Title: Sus scrofa 26S proteasome non-ATPase regulatory subunit 12 (PSMD12)

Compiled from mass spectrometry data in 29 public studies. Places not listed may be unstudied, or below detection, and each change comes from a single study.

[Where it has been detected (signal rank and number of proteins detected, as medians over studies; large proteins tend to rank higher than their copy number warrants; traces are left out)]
pituitary gland — no. 750 of 6400 (1 study)
granulosa cells — no. 610 of 3700 (2 studies, 370 to 840)
pancreatic ductal organoids — no. 910 of 8300 (1 study)
ileal contents — no. 190 of 270 (1 study)
left atrium — no. 1000 of 5200 (1 study)
endometrium — no. 1000 of 5100 (1 study)
pancreas — no. 1200 of 6500 (2 studies, 920 to 1400)
IPEC-J2 cells — no. 670 of 2000 (1 study)
lung — no. 980 of 4200 (2 studies, 720 to 1200)
right atrium — no. 1100 of 5200 (1 study)
cecum — no. 910 of 3500 (1 study)
breast — no. 730 of 2200 (1 study)
ileum — no. 930 of 3300 (1 study)
anterior pituitary cells — no. 1300 of 6400 (1 study)
right ventricle — no. 1200 of 5000 (1 study)
kidney — no. 1000 of 3300 (1 study)
proximal colon — no. 1100 of 3500 (1 study)
lung lower lobe — no. 1100 of 3200 (1 study)
liver — no. 1400 of 5600 (1 study)
peripheral blood mononuclear cells — no. 1000 of 2800 (1 study)
heart — no. 930 of 2400 (1 study)
lung upper lobe — no. 1100 of 2900 (1 study)
skeletal muscle — no. 1100 of 3000 (1 study)
longissimus dorsi muscle — no. 1400 of 5100 (1 study)
heart left ventricle — no. 1200 of 3500 (1 study)
IPEC-J2 cells (Sus scrofa with Salmonella enterica) — no. 900 of 2100 (1 study)
distal colon — no. 1100 of 3200 (1 study)
artery — no. 920 of 2100 (1 study)
left ventricle — no. 1500 of 5000 (1 study)
sperm — no. 870 of 1800 (1 study)
jejunum — no. 1300 of 3500 (1 study)
stomach pylorus — no. 1200 of 3000 (1 study)
airway leukocytes — no. 1100 of 2400 (1 study)
caudate nucleus — no. 1600 of 5100 (1 study)
cerebral cortex — no. 1600 of 4600 (1 study)
lung — no. 1600 of 4600 (1 study)
small intestine submucosa — no. 870 of 1300 (1 study)
duodenum — no. 1500 of 3500 (1 study)
sperm — no. 1100 of 1700 (1 study)
oocytes — no. 1200 of 1700 (1 study)
stomach fundus — no. 1700 of 2400 (1 study)

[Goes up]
6 months vs 0 months old, large-body Lijiang pigs — longissimus dorsi muscle of large-body Lijiang pigs — 1.6-fold (n=3)
6 months vs 0 months old, small-body Lijiang pigs — longissimus dorsi muscle of small-body Lijiang pigs — 2-fold (n=3)